## Proteins co-purifying with FLAG-tagged Par3B from mouse inner medullary collecting duct cells

Par3B (Pard3b, also called Par3L) is a paralog of the polarity scaffold Par3, which with Par6 and atypical protein kinase C organises apical–basal polarity in epithelia. Mouse inner medullary collecting duct (IMCD) cells were transiently transfected with FLAG-tagged Par3B, and complexes were captured on anti-FLAG beads after 48 h. They were compared with pull-downs from cells expressing the FLAG tag alone.

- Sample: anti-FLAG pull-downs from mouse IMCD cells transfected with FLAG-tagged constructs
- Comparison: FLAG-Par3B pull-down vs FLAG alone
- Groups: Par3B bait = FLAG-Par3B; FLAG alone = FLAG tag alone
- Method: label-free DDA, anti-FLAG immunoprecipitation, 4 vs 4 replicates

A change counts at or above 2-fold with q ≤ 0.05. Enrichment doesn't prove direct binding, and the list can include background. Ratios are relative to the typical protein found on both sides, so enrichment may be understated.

Of 628 proteins compared, 6 were enriched.

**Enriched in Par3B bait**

| Gene | Fold |
| --- | --- |
| Pard3b | 660x |

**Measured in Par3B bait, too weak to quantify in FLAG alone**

| Symbol | Replicates detected |
| --- | --- |
| Fus | 4/4 |
| Ppp2r2a/Ppp2r2d | 4/4 |
| Srsf3 | 4/4 |
| Dpysl2 | 4/4 |
| Cep55 | 4/4 |

The bait Pard3b dominates the enrichment. A regulatory B55 subunit of protein phosphatase 2A (Ppp2r2a/Ppp2r2d) is among the other proteins captured, alongside Fus, Srsf3, Dpysl2 and Cep55; RNA-binding proteins such as Fus and Srsf3 are frequent nonspecific binders in pull-downs.